# Schizosaccharomyces pombe agl1 – Alpha-glucosidase [Q9C0Y4]

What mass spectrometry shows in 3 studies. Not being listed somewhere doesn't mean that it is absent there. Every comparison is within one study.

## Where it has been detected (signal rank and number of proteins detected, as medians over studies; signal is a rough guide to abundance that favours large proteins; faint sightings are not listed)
- cultured cells | rank 1100 of 3600 (1 study)

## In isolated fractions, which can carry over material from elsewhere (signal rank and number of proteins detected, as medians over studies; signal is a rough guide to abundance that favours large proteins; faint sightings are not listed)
- cultured cells, culture medium | rank 93 of 2800 (1 study)

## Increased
- phosphate-free medium for 8 h vs before starvation — Schizosaccharomyces pombe whole-cell lysates — 7.8x
- phosphate-free medium for 12 h vs before starvation — Schizosaccharomyces pombe whole-cell lysates — 7.1x
- phosphate-free medium for 24 h vs before starvation — Schizosaccharomyces pombe whole-cell lysates — 4.3x
- phosphate starvation for 12 h vs phosphate-replete medium — culture medium of Schizosaccharomyces pombe cells grown in defined synthetic medium for 12 h — 5.2x (n=3)